# Equus caballus MT-CO1, Cytochrome c oxidase subunit 1

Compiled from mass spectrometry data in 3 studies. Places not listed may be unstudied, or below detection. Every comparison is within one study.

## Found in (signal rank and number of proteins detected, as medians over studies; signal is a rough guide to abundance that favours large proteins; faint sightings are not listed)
* left atrium	no. 680 of 3100 (1 study)
* deep digital flexor tendon	no. 1000 of 3900 (1 study)
* common digital extensor tendon	no. 1300 of 3800 (1 study)
* left ventricle	no. 1500 of 3600 (2 studies, 550 to 2400)
* superficial digital flexor tendon	no. 1800 of 4600 (1 study)
* right atrium	no. 1800 of 3900 (2 studies, 710 to 2800)

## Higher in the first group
* left atrium myocardial biopsies of horses | atrial fibrillation vs control | 3.9x (n=6)